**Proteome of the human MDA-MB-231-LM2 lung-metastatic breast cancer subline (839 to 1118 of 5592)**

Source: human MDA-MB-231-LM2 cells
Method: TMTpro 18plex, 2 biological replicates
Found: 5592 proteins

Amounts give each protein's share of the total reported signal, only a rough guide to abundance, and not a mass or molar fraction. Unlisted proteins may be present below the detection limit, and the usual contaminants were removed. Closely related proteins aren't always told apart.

PALM2AKAP2 [Q9Y2D5]: 0.029%; STAU1 [O95793]: 0.029%; PRPF3 [O43395]: 0.029%; FAM50A [Q14320]: 0.029%; CDK2 [P24941]: 0.029%; BAG6 [P46379]: 0.029%; UBE3C [Q15386]: 0.029%; ACOT7 [O00154]: 0.029%; CTNND1 [O60716]: 0.029%; SBDS [Q9Y3A5]: 0.029%; PABPC4 [Q13310]: 0.029%; FXR1 [P51114]: 0.029%; CAPRIN1 [Q14444]: 0.029%; LARP4 [Q71RC2]: 0.029%; GSTM2 [P28161]: 0.029%; RPN2 [P04844]: 0.029%; UNC13D [Q70J99]: 0.029%; HPRT1 [P00492]: 0.029%; RPL5 [P46777]: 0.029%; NUP214 [P35658]: 0.029%; KPNA2 [P52292]: 0.029%; LAP3 [P28838]: 0.029%; PTPN1 [P18031]: 0.029%; RBM34 [P42696]: 0.029%.
VBP1 [P61758]: 0.029%; RPS6 [P62753]: 0.029%; ARHGEF1 [Q92888]: 0.029%; TBC1D15 [Q8TC07]: 0.029%; ATM [Q13315]: 0.029%; ABCC1 [P33527]: 0.028%; DPP3 [Q9NY33]: 0.028%; COPG2 [Q9UBF2]: 0.028%; PRDX2 [P32119]: 0.028%; YTHDC2 [Q9H6S0]: 0.028%; ARFGEF2 [Q9Y6D5]: 0.028%; MRPL11 [Q9Y3B7]: 0.028%; UBE2T [Q9NPD8]: 0.028%; RPL7L1 [Q6DKI1]: 0.028%; PSIP1 [O75475]: 0.028%; APMAP [Q9HDC9]: 0.028%; SUB1 [P53999]: 0.028%; HTT [P42858]: 0.028%; PTPN23 [Q9H3S7]: 0.028%; CNDP2 [Q96KP4]: 0.028%; COPS4 [Q9BT78]: 0.028%; DFFA [O00273]: 0.028%; EIF3J [O75822]: 0.028%; ILVBL [A1L0T0]: 0.028%.
UBL4A [P11441]: 0.028%; TOMM34 [Q15785]: 0.028%; C1QBP [Q07021]: 0.028%; OTUB1 [Q96FW1]: 0.028%; H2BC20P [Q6DN03]: 0.028%; SAFB [Q15424]: 0.028%; PSMA7 [O14818]: 0.028%; UBR1 [Q8IWV7]: 0.028%; MPRIP [Q6WCQ1]: 0.028%; TCEA1 [P23193]: 0.028%; PTGR1 [Q14914]: 0.028%; RFC5 [P40937]: 0.028%; RPS8 [P62241]: 0.028%; EXOC7 [Q9UPT5]: 0.028%; SLTM [Q9NWH9]: 0.028%; DSTN [P60981]: 0.028%; RAB21 [Q9UL25]: 0.028%; AFG3L2 [Q9Y4W6]: 0.028%; CTNNBL1 [Q8WYA6]: 0.028%; PSMC6 [P62333]: 0.028%; IGF2BP2 [Q9Y6M1]: 0.028%; TXLNA [P40222]: 0.028%; PEBP1 [P30086]: 0.028%; DDX47 [Q9H0S4]: 0.028%.
TMX1 [Q9H3N1]: 0.028%; RPL15 [P61313]: 0.028%; ERCC3 [P19447]: 0.028%; USP14 [P54578]: 0.028%; ZC3H11A [O75152]: 0.028%; SUGP2 [Q8IX01]: 0.028%; PARP4 [Q9UKK3]: 0.028%; RAB14 [P61106]: 0.028%; PRKCA [P17252]: 0.028%; IGF2BP3 [O00425]: 0.028%; PRKAR1A [P10644]: 0.028%; DDOST [P39656]: 0.028%; PCK2 [Q16822]: 0.028%; SLC16A3 [O15427]: 0.027%; PIK3C3 [Q8NEB9]: 0.027%; RHEB [Q15382]: 0.027%; MYO18A [Q92614]: 0.027%; TPM4 [P67936]: 0.027%; MYEF2 [Q9P2K5]: 0.027%; PRPF4 [O43172]: 0.027%; HNRNPA3 [P51991]: 0.027%; PPP1R12A [O14974]: 0.027%; CUL5 [Q93034]: 0.027%; CIT [O14578]: 0.027%.
GSTK1 [Q9Y2Q3]: 0.027%; NCAPD3 [P42695]: 0.027%; UGP2 [Q16851]: 0.027%; FTSJ3 [Q8IY81]: 0.027%; ERP29 [P30040]: 0.027%; EPS15L1 [Q9UBC2]: 0.027%; NEK7 [Q8TDX7]: 0.027%; RPS17 [P08708]: 0.027%; ACTR3 [P61158]: 0.027%; HNRNPH3 [P31942]: 0.027%; TUFM [P49411]: 0.027%; FLOT2 [Q14254]: 0.027%; MAP2K1 [Q02750]: 0.027%; RBM6 [P78332]: 0.027%; HADHB [P55084]: 0.027%; TCERG1 [O14776]: 0.027%; SEC23B [Q15437]: 0.027%; HARS1 [P12081]: 0.027%; DDX10 [Q13206]: 0.027%; EXOC2 [Q96KP1]: 0.027%; ARMT1 [Q9H993]: 0.027%; CNN2 [Q99439]: 0.027%; PRPF19 [Q9UMS4]: 0.027%; NUDCD1 [Q96RS6]: 0.027%.
ARAP1 [Q96P48]: 0.027%; COG4 [Q9H9E3]: 0.027%; GRSF1 [Q12849]: 0.027%; BRD4 [O60885]: 0.027%; TMOD3 [Q9NYL9]: 0.027%; OSBPL8 [Q9BZF1]: 0.027%; PSMA4 [P25789]: 0.027%; PSMC5 [P62195]: 0.027%; ATP2B1 [P20020]: 0.027%; AP3M1 [Q9Y2T2]: 0.027%; WARS1 [P23381]: 0.027%; CLASP1 [Q7Z460]: 0.027%; ERBIN [Q96RT1]: 0.027%; LUC7L [Q9NQ29]: 0.026%; CPD [O75976]: 0.026%; APEX1 [P27695]: 0.026%; TAOK3 [Q9H2K8]: 0.026%; COPS3 [Q9UNS2]: 0.026%; HM13 [Q8TCT9]: 0.026%; POLR1A [O95602]: 0.026%; RNASEH2B [Q5TBB1]: 0.026%; SBNO1 [A3KN83]: 0.026%; NOC4L [Q9BVI4]: 0.026%; SMARCAD1 [Q9H4L7]: 0.026%.
EFL1 [Q7Z2Z2]: 0.026%; CAVIN1 [Q6NZI2]: 0.026%; GALNT7 [Q86SF2]: 0.026%; WFS1 [O76024]: 0.026%; UBTF [P17480]: 0.026%; NCAPH [Q15003]: 0.026%; EDF1 [O60869]: 0.026%; NAPA [P54920]: 0.026%; DHX8 [Q14562]: 0.026%; HELLS [Q9NRZ9]: 0.026%; TMEM263 [Q8WUH6]: 0.026%; ATP5PO [P48047]: 0.026%; DDX54 [Q8TDD1]: 0.026%; RUFY2 [Q8WXA3]: 0.026%; MTOR [P42345]: 0.026%; FANCI [Q9NVI1]: 0.026%; WDHD1 [O75717]: 0.026%; MAPRE1 [Q15691]: 0.026%; TUBGCP2 [Q9BSJ2]: 0.026%; VIRMA [Q69YN4]: 0.026%; NUP88 [Q99567]: 0.026%; ATXN10 [Q9UBB4]: 0.026%; RPL18A [Q02543]: 0.026%; XPO7 [Q9UIA9]: 0.026%.
SERBP1 [Q8NC51]: 0.026%; NDUFA9 [Q16795]: 0.026%; ROCK2 [O75116]: 0.026%; SUPT6H [Q7KZ85]: 0.026%; SLC1A5 [Q15758]: 0.026%; DLD [P09622]: 0.026%; ACTR1A [P61163]: 0.026%; SKIC3 [Q6PGP7]: 0.026%; MLKL [Q8NB16]: 0.026%; EIF3I [Q13347]: 0.026%; RPS18 [P62269]: 0.026%; ANKRD17 [O75179]: 0.026%; RPL23A [P62750]: 0.026%; RPTOR [Q8N122]: 0.026%; NOP14 [P78316]: 0.026%; DIAPH3 [Q9NSV4]: 0.026%; PSME2 [Q9UL46]: 0.026%; MAT2A [P31153]: 0.026%; SARNP [P82979]: 0.026%; OPTN [Q96CV9]: 0.026%; GLUD1 [P00367]: 0.025%; CCNB1 [P14635]: 0.025%; PNN [Q9H307]: 0.025%; GNE [Q9Y223]: 0.025%.
DDX52 [Q9Y2R4]: 0.025%; EPS8L2 [Q9H6S3]: 0.025%; PPIF [P30405]: 0.025%; PTCD3 [Q96EY7]: 0.025%; FAF1 [Q9UNN5]: 0.025%; GTF3C1 [Q12789]: 0.025%; PGAM5 [Q96HS1]: 0.025%; ADSL [P30566]: 0.025%; SYNJ2 [O15056]: 0.025%; NARS1 [O43776]: 0.025%; ANXA11 [P50995]: 0.025%; SLC25A11 [Q02978]: 0.025%; TRIP12 [Q14669]: 0.025%; SDAD1 [Q9NVU7]: 0.025%; CTNNB1 [P35222]: 0.025%; PML [P29590]: 0.025%; OGFR [Q9NZT2]: 0.025%; SUCLG2 [Q96I99]: 0.025%; CYB5R3 [P00387]: 0.025%; PSMD6 [Q15008]: 0.025%; LIMA1 [Q9UHB6]: 0.025%; PPP4R3A [Q6IN85]: 0.025%; PKN2 [Q16513]: 0.025%; ATP13A1 [Q9HD20]: 0.025%.
INF2 [Q27J81]: 0.025%; PCID2 [Q5JVF3]: 0.025%; ATP6V1C1 [P21283]: 0.025%; FKBP15 [Q5T1M5]: 0.025%; PGM2 [Q96G03]: 0.025%; PWP2 [Q15269]: 0.025%; SMARCC2 [Q8TAQ2]: 0.025%; NUDT21 [O43809]: 0.025%; USP5 [P45974]: 0.024%; BYSL [Q13895]: 0.024%; PSMD14 [O00487]: 0.024%; UQCRC2 [P22695]: 0.024%; HBS1L [Q9Y450]: 0.024%; PPAN [Q9NQ55]: 0.024%; CLPX [O76031]: 0.024%; RPL14 [P50914]: 0.024%; RABGAP1 [Q9Y3P9]: 0.024%; SEC24D [O94855]: 0.024%; PPM1G [O15355]: 0.024%; INPPL1 [O15357]: 0.024%; SYNE1 [Q8NF91]: 0.024%; GDI1 [P31150]: 0.024%; LGALS3 [P17931]: 0.024%; PACS1 [Q6VY07]: 0.024%.
PRDX5 [P30044]: 0.024%; TUBB6 [Q9BUF5]: 0.024%; ETFA [P13804]: 0.024%; UBE2I [P63279]: 0.024%; SUPV3L1 [Q8IYB8]: 0.024%; AIP [O00170]: 0.024%; PSMD9 [O00233]: 0.024%; THOP1 [P52888]: 0.024%; PSMC4 [P43686]: 0.024%; IDE [P14735]: 0.024%; DDX42 [Q86XP3]: 0.024%; GNL3L [Q9NVN8]: 0.024%; NSDHL [Q15738]: 0.024%; CALU [O43852]: 0.024%; LPCAT1 [Q8NF37]: 0.024%; NBAS [A2RRP1]: 0.024%; NLRP2 [Q9NX02]: 0.024%; SH3GLB1 [Q9Y371]: 0.024%; THADA [Q6YHU6]: 0.024%; PI4KA [P42356]: 0.024%; H1-10 [Q92522]: 0.024%; OAS3 [Q9Y6K5]: 0.024%; DPP9 [Q86TI2]: 0.024%; NUP153 [P49790]: 0.024%.
SPR [P35270]: 0.024%; PDHA1 [P08559]: 0.024%; YLPM1 [P49750]: 0.024%; RNPEP [Q9H4A4]: 0.024%; UPF2 [Q9HAU5]: 0.024%; SET [Q01105]: 0.024%; SART1 [O43290]: 0.024%; MRPS31 [Q92665]: 0.024%; PTPA [Q15257]: 0.024%; SPAG9 [O60271]: 0.024%; DIP2B [Q9P265]: 0.024%; ECT2 [Q9H8V3]: 0.024%; PDXDC1 [Q6P996]: 0.024%; PRRC2A [P48634]: 0.024%; SRPRB [Q9Y5M8]: 0.024%; SLC2A1 [P11166]: 0.024%.